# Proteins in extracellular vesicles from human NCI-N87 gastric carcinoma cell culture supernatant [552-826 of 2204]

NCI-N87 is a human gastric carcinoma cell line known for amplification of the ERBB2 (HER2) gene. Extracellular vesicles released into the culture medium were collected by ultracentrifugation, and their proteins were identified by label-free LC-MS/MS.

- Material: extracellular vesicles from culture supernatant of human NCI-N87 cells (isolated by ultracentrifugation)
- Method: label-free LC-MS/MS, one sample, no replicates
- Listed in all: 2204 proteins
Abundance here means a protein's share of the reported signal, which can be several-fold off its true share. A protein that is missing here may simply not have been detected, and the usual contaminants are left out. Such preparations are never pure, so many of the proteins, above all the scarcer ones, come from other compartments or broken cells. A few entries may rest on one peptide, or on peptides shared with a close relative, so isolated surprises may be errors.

- SPTAN1 (Spectrin alpha chain, non-erythrocytic 1) | 86 ppm, usual location: cytoplasm and cytoskeleton
- TTYH3 (Protein tweety homolog 3) | 86 ppm, usual location: cell membrane
- HNRNPA2B1 (Heterogeneous nuclear ribonucleoproteins A2/B1) | 86 ppm, usual location: nucleus and nucleoplasm
- CST3 (Cystatin-C) | 86 ppm, usual location: secreted
- PSTPIP2 (Proline-serine-threonine phosphatase-interacting protein 2) | 85 ppm, usual location: cytoplasm and membrane
- PA2G4 (Proliferation-associated protein 2G4) | 85 ppm, usual location: cytoplasm and nucleus
- CLU (Clusterin) | 85 ppm, usual location: secreted and cytoplasm
- DNAJC7 (DnaJ homolog subfamily C member 7) | 85 ppm, usual location: cytoplasm and nucleus
- EIF3CL (Eukaryotic translation initiation factor 3 subunit C-like protein) | 85 ppm, usual location: cytoplasm
- SUSD2 (Sushi domain-containing protein 2) | 85 ppm, usual location: cell membrane
- PCYT2 (Ethanolamine-phosphate cytidylyltransferase) | 84 ppm
- IFNGR1 (Interferon gamma receptor 1) | 84 ppm, usual location: cell membrane
- VANGL1 (Vang-like protein 1) | 84 ppm, usual location: cell membrane
- WWP2 (NEDD4-like E3 ubiquitin-protein ligase WWP2) | 84 ppm, usual location: nucleus
- DDB1 (DNA damage-binding protein 1) | 84 ppm, usual location: cytoplasm and nucleus
- VPS25 (Vacuolar protein-sorting-associated protein 25) | 84 ppm, usual location: cytoplasm and endosome membrane
- EIF4H (Eukaryotic translation initiation factor 4H) | 84 ppm, usual location: cytoplasm and perinuclear region
- ATIC (Bifunctional purine biosynthesis protein ATIC) | 84 ppm, usual location: cytoplasm and cytosol
- RGPD1 (RANBP2-like and GRIP domain-containing protein 1) | 83 ppm
- ANXA8L1 (Annexin A8-like protein 1) | 83 ppm
- ASNS (Asparagine synthetase [glutamine-hydrolyzing]) | 82 ppm
- PLS1 (Plastin-1) | 82 ppm, usual location: cytoplasm and cell projection
- AP2M1 (AP-2 complex subunit mu) | 82 ppm, usual location: cell membrane and membrane
- NPM1 (Nucleophosmin) | 81 ppm, usual location: nucleus and nucleolus
- SND1 (Staphylococcal nuclease domain-containing protein 1) | 81 ppm, usual location: cytoplasm and nucleus
- QSOX1 (Sulfhydryl oxidase 1) | 81 ppm, usual location: Golgi and secreted
- NCL (Nucleolin) | 81 ppm, usual location: nucleus and nucleolus
- CCT2 (T-complex protein 1 subunit beta) | 81 ppm, usual location: cytoplasm
- HSPA14 (Heat shock 70 kDa protein 14) | 81 ppm, usual location: cytoplasm and cytosol
- RBBP5 (Retinoblastoma-binding protein 5) | 81 ppm, usual location: nucleus
- FLII (Protein flightless-1 homolog) | 81 ppm, usual location: nucleus and cytoplasm
- DIAPH1 (Protein diaphanous homolog 1) | 80 ppm, usual location: cell membrane and cell projection
- SLC39A4 (Zinc transporter ZIP4) | 80 ppm, usual location: cell membrane and recycling endosome membrane
- CBLC (E3 ubiquitin-protein ligase CBL-C) | 80 ppm
- CD2AP (CD2-associated protein) | 79 ppm, usual location: cytoplasm and cytoskeleton
- EPB41L2 (Band 4.1-like protein 2) | 79 ppm, usual location: cytoplasm and cytoskeleton
- CCT5 (T-complex protein 1 subunit epsilon) | 79 ppm, usual location: cytoplasm and cytoskeleton
- KAT6A (Histone acetyltransferase KAT6A) | 78 ppm, usual location: nucleus and nucleolus
- PRDX2 (Peroxiredoxin-2) | 78 ppm, usual location: cytoplasm
- SRP72 (Signal recognition particle subunit SRP72) | 78 ppm, usual location: cytoplasm and endoplasmic reticulum
- EFHD2 (EF-hand domain-containing protein D2) | 78 ppm, usual location: membrane raft
- PARP1 (Poly [ADP-ribose] polymerase 1) | 78 ppm, usual location: chromosome and nucleus
- LLGL2 (LLGL scribble cell polarity complex component 2) | 78 ppm, usual location: cytoplasm
- CACNA2D1 (Voltage-dependent calcium channel subunit alpha-2/delta-1) | 78 ppm, usual location: membrane and cell membrane
- IGFBP3 (Insulin-like growth factor-binding protein 3) | 77 ppm, usual location: secreted and nucleus
- LRRC57 (Leucine-rich repeat-containing protein 57) | 77 ppm, usual location: membrane
- SNAP23 (Synaptosomal-associated protein 23) | 77 ppm, usual location: cell membrane and synapse
- PGRMC1 (Membrane-associated progesterone receptor component 1) | 76 ppm, usual location: microsome membrane and smooth endoplasmic reticulum membrane
- PIGR (Polymeric immunoglobulin receptor) | 75 ppm, usual location: cell membrane and secreted
- CDH17 (Cadherin-17) | 74 ppm, usual location: cell membrane
- LAP3 (Cytosol aminopeptidase) | 74 ppm, usual location: cytoplasm
- CTSZ (Cathepsin Z) | 74 ppm, usual location: lysosome
- FSCN1 (Fascin) | 73 ppm, usual location: cytoplasm and cytosol
- TRIM25 (E3 ubiquitin/ISG15 ligase TRIM25) | 72 ppm, usual location: cytoplasm and stress granule
- PRMT1 (Protein arginine N-methyltransferase 1) | 72 ppm, usual location: nucleus and nucleoplasm
- RPL18A (Large ribosomal subunit protein eL20) | 72 ppm, usual location: cytoplasm
- CCT3 (T-complex protein 1 subunit gamma) | 72 ppm, usual location: cytoplasm
- USP14 (Ubiquitin carboxyl-terminal hydrolase 14) | 72 ppm, usual location: cytoplasm and cell membrane
- DLG1 (Disks large homolog 1) | 71 ppm, usual location: cell membrane and basolateral cell membrane
- SEPTIN9 (Septin-9) | 71 ppm, usual location: cytoplasm and cytoskeleton
- PSMD3 (26S proteasome non-ATPase regulatory subunit 3) | 71 ppm
- EPRS1 (Bifunctional glutamate/proline--tRNA ligase) | 70 ppm, usual location: cytoplasm and cytosol
- SCEL (Sciellin) | 70 ppm, usual location: cytoplasm and membrane
- NCK1 (SH2/SH3 adapter protein NCK1) | 70 ppm, usual location: cytoplasm and endoplasmic reticulum
- TPM4 (Tropomyosin alpha-4 chain) | 70 ppm, usual location: cytoplasm and cytoskeleton
- DNAH2 (Dynein axonemal heavy chain 2) | 69 ppm, usual location: cytoplasm and cytoskeleton
- TOP1 (DNA topoisomerase 1) | 68 ppm, usual location: nucleus and nucleolus
- RAB4A (Ras-related protein Rab-4A) | 68 ppm, usual location: membrane and cytoplasm
- RP2 (Protein XRP2) | 68 ppm, usual location: cell membrane and cell projection
- KALRN (Kalirin) | 68 ppm, usual location: cytoplasm and cytoskeleton
- SEPTIN2 (Septin-2) | 68 ppm, usual location: cytoplasm and cytoskeleton
- CSNK1G3 (Casein kinase I isoform gamma-3) | 67 ppm, usual location: cytoplasm
- NCKAP1 (Nck-associated protein 1) | 67 ppm, usual location: cell membrane and cell projection
- PTPN11 (Tyrosine-protein phosphatase non-receptor type 11) | 67 ppm, usual location: cytoplasm and nucleus
- TXNIP (Thioredoxin-interacting protein) | 67 ppm, usual location: cytoplasm and nucleus
- MICA (MHC class I polypeptide-related sequence A) | 67 ppm, usual location: cell membrane and cytoplasm
- CLDN2 (Claudin-2) | 66 ppm, usual location: cell junction and tight junction
- POF1B (Protein POF1B) | 66 ppm, usual location: cell junction and tight junction
- MAP1LC3B (Microtubule-associated protein 1 light chain 3 beta) | 66 ppm, usual location: cytoplasmic vesicle and autophagosome membrane
- ULK3 (Serine/threonine-protein kinase ULK3) | 66 ppm, usual location: cytoplasm
- APP (Amyloid-beta precursor protein) | 66 ppm, usual location: cell membrane and membrane
- LIN7C (Protein lin-7 homolog C) | 66 ppm, usual location: cell membrane and basolateral cell membrane
- SET (Protein SET) | 65 ppm, usual location: cytoplasm and cytosol
- MCM6 (DNA replication licensing factor MCM6) | 65 ppm, usual location: nucleus and chromosome
- POLR3E (DNA-directed RNA polymerase III subunit RPC5) | 65 ppm, usual location: nucleus
- EPPK1 (Epiplakin) | 65 ppm, usual location: cytoplasm and cytoskeleton
- RPL13A (Large ribosomal subunit protein uL13) | 65 ppm, usual location: cytoplasm
- PSAT1 (Phosphoserine aminotransferase) | 64 ppm
- SF3B1 (Splicing factor 3B subunit 1) | 64 ppm, usual location: nucleus
- TMC7 (Transmembrane channel-like protein 7) | 64 ppm, usual location: membrane
- OLA1 (Obg-like ATPase 1) | 64 ppm, usual location: cytoplasm and nucleus
- AP2A1 (AP-2 complex subunit alpha-1) | 64 ppm, usual location: cell membrane and membrane
- STK10 (Serine/threonine-protein kinase 10) | 64 ppm, usual location: cell membrane
- HSPD1 (60 kDa heat shock protein, mitochondrial) | 64 ppm, usual location: mitochondrion
- SLC16A3 (Monocarboxylate transporter 4) | 64 ppm, usual location: cell membrane and basolateral cell membrane
- MARK2 (Serine/threonine-protein kinase MARK2) | 63 ppm, usual location: cell membrane and cytoplasm
- CST6 (Cystatin-M) | 63 ppm, usual location: secreted
- CD151 (CD151 antigen) | 63 ppm, usual location: cell membrane
- DPP3 (Dipeptidyl peptidase 3) | 63 ppm, usual location: cytoplasm and cytosol
- RAB2A (Ras-related protein Rab-2A) | 63 ppm, usual location: endoplasmic reticulum and melanosome
- ILK (Scaffold protein ILK) | 63 ppm, usual location: cell junction and focal adhesion
- COPS7B (COP9 signalosome complex subunit 7b) | 62 ppm, usual location: cytoplasm and nucleus
- PEBP1 (Phosphatidylethanolamine-binding protein 1) | 62 ppm, usual location: cytoplasm
- CDV3 (Protein CDV3 homolog) | 62 ppm, usual location: cytoplasm
- RPL6 (Large ribosomal subunit protein eL6) | 62 ppm, usual location: cytoplasm and cytosol
- HNRNPK (Heterogeneous nuclear ribonucleoprotein K) | 62 ppm, usual location: cytoplasm and nucleus
- EIF3A (Eukaryotic translation initiation factor 3 subunit A) | 61 ppm, usual location: cytoplasm
- EPS15 (Epidermal growth factor receptor substrate 15) | 61 ppm, usual location: cytoplasm and cell membrane
- COPA (Coatomer subunit alpha) | 61 ppm, usual location: cytoplasm and Golgi
- RPSA (Small ribosomal subunit protein uS2) | 61 ppm, usual location: cell membrane and cytoplasm
- RUVBL1 (RuvB-like 1) | 60 ppm, usual location: nucleus and nucleoplasm
- PDAP1 (28 kDa heat- and acid-stable phosphoprotein) | 60 ppm
- DNAJB1 (DnaJ homolog subfamily B member 1) | 60 ppm, usual location: cytoplasm and nucleus
- BCAM (Basal cell adhesion molecule) | 60 ppm, usual location: cell membrane
- PSMA4 (Proteasome subunit alpha type-4) | 60 ppm, usual location: cytoplasm and nucleus
- MACROH2A1 (Core histone macro-H2A.1) | 60 ppm, usual location: nucleus and chromosome
- RPS9 (Small ribosomal subunit protein uS4) | 59 ppm, usual location: cytoplasm and nucleus
- LGALS9 (Galectin-9) | 59 ppm, usual location: cytoplasm and nucleus
- SCARB1 (Scavenger receptor class B member 1) | 59 ppm, usual location: cell membrane and membrane
- SLC29A1 (Equilibrative nucleoside transporter 1) | 59 ppm, usual location: basolateral cell membrane and apical cell membrane
- TMPRSS4 (Transmembrane protease serine 4) | 59 ppm, usual location: cell membrane and secreted
- DTX3L (E3 ubiquitin-protein ligase DTX3L) | 58 ppm, usual location: cytoplasm and nucleus
- PKN2 (Serine/threonine-protein kinase N2) | 58 ppm, usual location: cytoplasm and nucleus
- CCT4 (T-complex protein 1 subunit delta) | 58 ppm, usual location: cytoplasm and melanosome
- EFR3A (Protein EFR3 homolog A) | 58 ppm, usual location: cell membrane and cytoplasm
- CSNK1A1 (Casein kinase I isoform alpha) | 58 ppm, usual location: cytoplasm and cytoskeleton
- CDC37 (Hsp90 co-chaperone Cdc37) | 58 ppm, usual location: cytoplasm
- KCNN4 (Intermediate conductance calcium-activated potassium channel protein 4) | 58 ppm, usual location: cell membrane and cell projection
- BPIFB1 (BPI fold-containing family B member 1) | 57 ppm, usual location: secreted
- PMM2 (Phosphomannomutase 2) | 57 ppm, usual location: cytoplasm
- TSPAN15 (Tetraspanin-15) | 57 ppm, usual location: cell membrane and late endosome membrane
- YBX1 (Y-box-binding protein 1) | 57 ppm, usual location: cytoplasm and nucleus
- HNRNPC (Heterogeneous nuclear ribonucleoproteins C1/C2) | 57 ppm, usual location: nucleus
- RPS25 (Small ribosomal subunit protein eS25) | 57 ppm, usual location: cytoplasm
- SYTL1 (Synaptotagmin-like protein 1) | 56 ppm, usual location: cell membrane
- SNX2 (Sorting nexin-2) | 56 ppm, usual location: early endosome membrane and cell projection
- NEDD8 (Ubiquitin-like protein NEDD8) | 56 ppm, usual location: nucleus
- ALDH1A2 (Retinal dehydrogenase 2) | 56 ppm, usual location: cytoplasm
- CCM2 (Cerebral cavernous malformations 2 protein) | 56 ppm, usual location: cytoplasm
- UBE2V1 (Ubiquitin-conjugating enzyme E2 variant 1) | 56 ppm, usual location: nucleus
- TES (Testin) | 56 ppm, usual location: cytoplasm and cell junction
- PAK4 (Serine/threonine-protein kinase PAK 4) | 55 ppm, usual location: cytoplasm
- GNB1 (Guanine nucleotide-binding protein G(I)/G(S)/G(T) subunit beta-1) | 55 ppm
- ALDH9A1 (4-trimethylaminobutyraldehyde dehydrogenase) | 55 ppm, usual location: cytoplasm and cytosol
- LIME1 (Lck-interacting transmembrane adapter 1) | 55 ppm, usual location: cell membrane
- SLC20A2 (Sodium-dependent phosphate transporter 2) | 54 ppm, usual location: cell membrane and apical cell membrane
- PRDX6 (Peroxiredoxin-6) | 54 ppm, usual location: cytoplasm and lysosome
- TPR (Nucleoprotein TPR) | 54 ppm, usual location: nucleus and nuclear pore complex
- RPS4X (Small ribosomal subunit protein eS4, X isoform) | 54 ppm, usual location: cytoplasm and nucleus
- SNX3 (Sorting nexin-3) | 54 ppm, usual location: early endosome and cytoplasmic vesicle
- CYCS (Cytochrome c) | 54 ppm, usual location: mitochondrion
- UBR4 (E3 ubiquitin-protein ligase UBR4) | 54 ppm, usual location: cytoplasm and cytoskeleton
- GIPC2 (PDZ domain-containing protein GIPC2) | 53 ppm, usual location: cytoplasm
- NUMA1 (Nuclear mitotic apparatus protein 1) | 53 ppm, usual location: nucleus and nucleoplasm
- CALM3 (Calmodulin-3) | 53 ppm, usual location: cytoplasm and cytoskeleton
- ABCF1 (ATP-binding cassette sub-family F member 1) | 53 ppm, usual location: cytoplasm and nucleus
- RPLP2 (Large ribosomal subunit protein P2) | 53 ppm
- CANX (Calnexin) | 53 ppm, usual location: endoplasmic reticulum and mitochondrion
- OTUD7B (OTU domain-containing protein 7B) | 53 ppm, usual location: cytoplasm and nucleus
- APRT (Adenine phosphoribosyltransferase) | 53 ppm, usual location: cytoplasm
- NHSL3 (NHS-like protein 3) | 53 ppm
- ASAH1 (Acid ceramidase) | 53 ppm, usual location: lysosome and secreted
- TNFRSF10D (Tumor necrosis factor receptor superfamily member 10D) | 52 ppm, usual location: membrane
- RPS2 (Small ribosomal subunit protein uS5) | 52 ppm, usual location: cytoplasm and nucleus
- LANCL1 (Glutathione S-transferase LANCL1) | 52 ppm, usual location: cytoplasm and cell membrane
- HPN (Serine protease hepsin) | 52 ppm, usual location: cell membrane and apical cell membrane
- NCK2 (Cytoplasmic protein NCK2) | 52 ppm, usual location: cytoplasm and endoplasmic reticulum
- CACHD1 (VWFA and cache domain-containing protein 1) | 51 ppm, usual location: membrane
- RANBP1 (Ran-specific GTPase-activating protein) | 51 ppm
- SPINT1 (Kunitz-type protease inhibitor 1) | 51 ppm, usual location: secreted and cytoplasm
- ALDOC (Fructose-bisphosphate aldolase C) | 51 ppm
- PAICS (Bifunctional phosphoribosylaminoimidazole carboxylase/phosphoribosylaminoimidazole succinocarboxamide synthetase) | 51 ppm
- RPL18 (Large ribosomal subunit protein eL18) | 51 ppm, usual location: cytoplasm and cytosol
- TATDN1 (Deoxyribonuclease TATDN1) | 51 ppm, usual location: nucleus
- CLCN3 (H(+)/Cl(-) exchange transporter 3) | 50 ppm, usual location: early endosome membrane and late endosome membrane
- CTSH (Pro-cathepsin H) | 50 ppm, usual location: lysosome
- PRKDC (DNA-dependent protein kinase catalytic subunit) | 50 ppm, usual location: nucleus and nucleolus
- JAG1 (Protein jagged-1) | 50 ppm, usual location: membrane and cell membrane
- H1-5 (Histone H1.5) | 50 ppm, usual location: nucleus and chromosome
- NIBAN1 (Protein Niban 1) | 50 ppm, usual location: cytoplasm and membrane
- S100A14 (Protein S100-A14) | 50 ppm, usual location: cytoplasm
- SRRM2 (Serine/arginine repetitive matrix protein 2) | 50 ppm, usual location: nucleus
- CLIC5 (Chloride intracellular channel protein 5) | 49 ppm, usual location: cytoplasm and cytoskeleton
- HNRNPA1 (Heterogeneous nuclear ribonucleoprotein A1) | 49 ppm, usual location: nucleus and cytoplasm
- TMEM179B (Transmembrane protein 179B) | 49 ppm, usual location: membrane
- PRPF8 (Pre-mRNA-processing-splicing factor 8) | 48 ppm, usual location: nucleus
- PPP2R2A (Serine/threonine-protein phosphatase 2A 55 kDa regulatory subunit B alpha isoform) | 48 ppm
- KIDINS220 (Kinase D-interacting substrate of 220 kDa) | 48 ppm, usual location: membrane and late endosome
- ADGRF1 (Adhesion G-protein coupled receptor F1) | 48 ppm, usual location: cell membrane and secreted
- DNAJA2 (DnaJ homolog subfamily A member 2) | 48 ppm, usual location: membrane
- TWF1 (Twinfilin-1) | 48 ppm, usual location: cytoplasm and cytoskeleton
- RPL29 (Large ribosomal subunit protein eL29) | 48 ppm, usual location: cytoplasm
- LAMC1 (Laminin subunit gamma-1) | 48 ppm, usual location: secreted and extracellular space
- CEP55 (Centrosomal protein of 55 kDa) | 48 ppm, usual location: cytoplasm and cytoskeleton
- DNAJB6 (DnaJ homolog subfamily B member 6) | 48 ppm, usual location: cytoplasm and perinuclear region
- NUDC (Nuclear migration protein nudC) | 47 ppm, usual location: cytoplasm and cytoskeleton
- CD81 (CD81 antigen) | 47 ppm, usual location: cell membrane and basolateral cell membrane
- PCBP3 (Poly(rC)-binding protein 3) | 47 ppm, usual location: cytoplasm
- TCEAL4 (Transcription elongation factor A protein-like 4) | 47 ppm, usual location: nucleus
- FDPS (Farnesyl pyrophosphate synthase) | 47 ppm, usual location: cytoplasm
- CLINT1 (Clathrin interactor 1) | 47 ppm, usual location: cytoplasm and perinuclear region
- SUPT5H (Transcription elongation factor SPT5) | 47 ppm, usual location: nucleus
- INPP4B (Inositol polyphosphate 4-phosphatase type II) | 47 ppm
- WARS1 (Tryptophan--tRNA ligase, cytoplasmic) | 47 ppm, usual location: cytoplasm
- SH3YL1 (SH3 domain-containing YSC84-like protein 1) | 47 ppm
- PSMB1 (Proteasome subunit beta type-1) | 47 ppm, usual location: cytoplasm and nucleus
- EIF2S3 (Eukaryotic translation initiation factor 2 subunit 3) | 47 ppm, usual location: cytoplasm and cytosol
- SH2D4A (SH2 domain-containing protein 4A) | 47 ppm, usual location: cytoplasm
- CMTM6 (CKLF-like MARVEL transmembrane domain-containing protein 6) | 46 ppm, usual location: cell membrane and early endosome membrane
- CRABP2 (Cellular retinoic acid-binding protein 2) | 46 ppm, usual location: cytoplasm and endoplasmic reticulum
- JCHAIN (Immunoglobulin J chain) | 46 ppm, usual location: secreted
- AKR1A1 (Aldo-keto reductase family 1 member A1) | 46 ppm, usual location: cytoplasm and cytosol
- EPB41L1 (Band 4.1-like protein 1) | 46 ppm, usual location: cytoplasm and cytoskeleton
- CSDE1 (Cold shock domain-containing protein E1) | 46 ppm, usual location: cytoplasm and stress granule
- CCDC158 (Coiled-coil domain-containing protein 158) | 45 ppm
- MCM4 (DNA replication licensing factor MCM4) | 45 ppm, usual location: nucleus and chromosome
- STOML3 (Stomatin-like protein 3) | 45 ppm, usual location: cell membrane
- MIEN1 (Migration and invasion enhancer 1) | 45 ppm, usual location: cytoplasm and cytosol
- SNX17 (Sorting nexin-17) | 45 ppm, usual location: cytoplasm and early endosome
- ARHGAP12 (Rho GTPase-activating protein 12) | 45 ppm
- JPT2 (Jupiter microtubule associated homolog 2) | 45 ppm, usual location: cytoplasm and nucleus
- ARF4 (ADP-ribosylation factor 4) | 45 ppm, usual location: Golgi and membrane
- PRR15 (Proline-rich protein 15) | 45 ppm
- RPL15 (Large ribosomal subunit protein eL15) | 45 ppm, usual location: cytoplasm
- YKT6 (Synaptobrevin homolog YKT6) | 44 ppm, usual location: cytoplasm and cytosol
- GJA8 (Gap junction alpha-8 protein) | 44 ppm, usual location: cell membrane and cell junction
- RAB21 (Ras-related protein Rab-21) | 44 ppm, usual location: endoplasmic reticulum and Golgi
- CEACAM5 (Cell adhesion molecule CEACAM5) | 44 ppm, usual location: cell membrane and apical cell membrane
- NARS1 (Asparagine--tRNA ligase, cytoplasmic) | 44 ppm, usual location: cytoplasm
- RNPEP (Aminopeptidase B) | 44 ppm, usual location: secreted
- KIAA0040 (Uncharacterized protein KIAA0040) | 44 ppm, usual location: membrane
- ABHD17C (Alpha/beta hydrolase domain-containing protein 17C) | 43 ppm, usual location: recycling endosome membrane and cell projection
- PELI1 (E3 ubiquitin-protein ligase pellino homolog 1) | 43 ppm, usual location: chromosome
- CAPN2 (Calpain-2 catalytic subunit) | 43 ppm, usual location: cytoplasm and cell membrane
- ABCE1 (ATP-binding cassette sub-family E member 1) | 43 ppm, usual location: cytoplasm and mitochondrion
- RPS11 (Small ribosomal subunit protein uS17) | 43 ppm, usual location: cytoplasm and nucleus
- ECE1 (Endothelin-converting enzyme 1) | 43 ppm, usual location: cell membrane
- ARPC3 (Actin-related protein 2/3 complex subunit 3) | 42 ppm, usual location: cytoplasm and cytoskeleton
- TGFBI (Transforming growth factor-beta-induced protein ig-h3) | 42 ppm, usual location: secreted and extracellular space
- PAK2 (Serine/threonine-protein kinase PAK 2) | 42 ppm, usual location: cytoplasm and nucleus
- TUBB6 (Tubulin beta-6 chain) | 42 ppm, usual location: cytoplasm and cytoskeleton
- FERMT3 (Fermitin family homolog 3) | 42 ppm, usual location: cell projection and podosome
- NEMF (Ribosome quality control complex subunit NEMF) | 42 ppm, usual location: cytoplasm and cytosol
- TRPM4 (Transient receptor potential cation channel subfamily M member 4) | 42 ppm, usual location: cell membrane and endoplasmic reticulum
- EIF6 (Eukaryotic translation initiation factor 6) | 42 ppm, usual location: cytoplasm and nucleus
- NACA (Nascent polypeptide-associated complex subunit alpha) | 42 ppm, usual location: cytoplasm and nucleus
- DHX15 (ATP-dependent RNA helicase DHX15) | 42 ppm, usual location: nucleus and nucleolus
- PSMD11 (26S proteasome non-ATPase regulatory subunit 11) | 42 ppm, usual location: nucleus and cytoplasm
- RPA1 (Replication protein A 70 kDa DNA-binding subunit) | 42 ppm, usual location: nucleus and pml body
- ACTL6A (Actin-like protein 6A) | 42 ppm, usual location: nucleus
- DNM2 (Dynamin-2) | 42 ppm, usual location: cytoplasm and cytoskeleton
- CLSTN1 (Calsyntenin-1) | 42 ppm, usual location: postsynaptic cell membrane and endoplasmic reticulum
- PRKCA (Protein kinase C alpha type) | 42 ppm, usual location: cytoplasm and cell membrane
- STK3 (Serine/threonine-protein kinase 3) | 42 ppm, usual location: cytoplasm and nucleus
- DHX9 (ATP-dependent RNA helicase A) | 42 ppm, usual location: nucleus and nucleoplasm
- ZFYVE19 (Abscission/NoCut checkpoint regulator) | 42 ppm, usual location: cytoplasm and cytoskeleton
- DNAJC5 (DnaJ homolog subfamily C member 5) | 41 ppm, usual location: cytoplasm and cytosol
- IARS1 (Isoleucine--tRNA ligase, cytoplasmic) | 41 ppm, usual location: cytoplasm and cytosol
- HSPH1 (Heat shock protein 105 kDa) | 41 ppm, usual location: cytoplasm
- MFSD1 (Lysosomal dipeptide transporter MFSD1) | 41 ppm, usual location: lysosome
- PSMA6 (Proteasome subunit alpha type-6) | 41 ppm, usual location: cytoplasm and nucleus
- PRPF3 (U4/U6 small nuclear ribonucleoprotein Prp3) | 41 ppm, usual location: nucleus
- EIF2S1 (Eukaryotic translation initiation factor 2 subunit 1) | 40 ppm, usual location: cytoplasm and stress granule
- CDK1 (Cyclin-dependent kinase 1) | 40 ppm, usual location: nucleus and cytoplasm
- ATP6V1E1 (V-type proton ATPase subunit E 1) | 40 ppm, usual location: apical cell membrane and cytoplasmic vesicle
- USO1 (General vesicular transport factor p115) | 40 ppm, usual location: cytoplasm and cytosol
- UXS1 (UDP-glucuronic acid decarboxylase 1) | 40 ppm, usual location: Golgi
- CYRIB (CYFIP-related Rac1 interactor B) | 40 ppm, usual location: membrane and mitochondrion
- SLC30A1 (Proton-coupled zinc antiporter SLC30A1) | 40 ppm, usual location: cell membrane and basolateral cell membrane
- HFM1 (Probable ATP-dependent DNA helicase HFM1) | 40 ppm
- MYO1E (Unconventional myosin-Ie) | 40 ppm, usual location: cytoplasm and cytoskeleton
- ABCC1 (Multidrug resistance-associated protein 1) | 40 ppm, usual location: cell membrane and basolateral cell membrane
- RCC2 (Protein RCC2) | 40 ppm, usual location: nucleus and nucleolus
- LAMB2 (Laminin subunit beta-2) | 40 ppm, usual location: secreted and extracellular space
- PLCD1 (1-phosphatidylinositol 4,5-bisphosphate phosphodiesterase delta-1) | 40 ppm